## Arabidopsis thaliana Initiation factor 4F subunit (DUF1350) (At3g43540)

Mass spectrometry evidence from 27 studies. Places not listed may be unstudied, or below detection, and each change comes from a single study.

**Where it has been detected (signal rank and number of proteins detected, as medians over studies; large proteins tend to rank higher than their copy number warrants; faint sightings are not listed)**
* shoot; #1700 of 6100 (2 studies, 810 to 2700)
* seedling; #1600 of 4500 (8 studies, middle half 1300 to 2400)
* rosette; #1700 of 3800 (3 studies, 1500 to 1900)
* seedling (Arabidopsis thaliana with Actinacidiphila cocklensis); #1500 of 2400 (1 study)
* leaf; #1800 of 3100 (6 studies, 1400 to 2300)
* seedling (Arabidopsis thaliana with Actinacidiphila bryophytorum); #1600 of 2400 (1 study)
* whole plant; #2300 of 4600 (3 studies, 1100 to 3400)
* leaf epidermis (Arabidopsis thaliana with Fusarium graminearum); #2400 of 3600 (1 study)
* root; #3800 of 7100 (2 studies, 3000 to 4500)

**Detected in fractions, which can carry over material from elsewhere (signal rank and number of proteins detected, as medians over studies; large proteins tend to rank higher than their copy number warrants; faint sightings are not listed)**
* shoot, thylakoids; #330 of 2600 (1 study)

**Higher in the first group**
* KEA3.3-GFP expression vs kea3-1 mutant — BN-PAGE band 2 of solubilized thylakoid membranes from Arabidopsis thaliana leaves — quantified only in KEA3.3-GFP in kea3-1 (n=3)
* cold (5 °C, 7 days) at low light vs 20 °C at standard light, both with dexamethasone — leaves of hydroponically grown Arabidopsis thaliana plants carrying dexamethasone-inducible HvCKX2 (DEX:CKX) — 2.9×
* 72 h white light vs 0 h (etiolated) — whole seedlings of Arabidopsis thaliana Col-0 grown 3 days in the dark — 7.2× (n=3)
* 96 h white light vs 0 h (etiolated) — whole seedlings of Arabidopsis thaliana Col-0 grown 3 days in the dark — 5.5× (n=3)

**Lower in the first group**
* bpg2 mutant with heterozygous uS10c deletion vs wild type — 3-day-old Arabidopsis thaliana seedlings — 2.1× (n=3)
* 150 mM NaCl for 2 days vs untreated, in Col-0 — seedlings of Arabidopsis thaliana Col-0 — 2.9× (n=3)
* nitrogen starvation vs control with nitrogen, in atg5 knockout — Arabidopsis thaliana plants — 6.6× (n=4)
* nitrogen starvation vs control with nitrogen, in atg7 knockout — Arabidopsis thaliana plants — 7.4× (n=4)

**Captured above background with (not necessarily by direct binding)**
* RGA-TurboID pull-down vs GFP-TurboID control — streptavidin pull-downs from Arabidopsis thaliana seedlings expressing RGA-TurboID vs streptavidin pull-downs from Arabidopsis thaliana seedlings expressing GFP-TurboID — 2.3× (n=3)